Title: Neurospora crassa NCU07734 Zinc finger protein gcs1 [Q7S8Q7]

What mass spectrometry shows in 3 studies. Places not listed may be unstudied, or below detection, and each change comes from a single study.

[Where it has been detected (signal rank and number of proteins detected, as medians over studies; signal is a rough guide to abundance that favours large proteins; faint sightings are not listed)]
- mycelium — no. 840 of 3600 (1 study)
- conidia — no. 900 of 3600 (1 study)
- cultured cells — no. 1000 of 3200 (2 studies, 580 to 1500)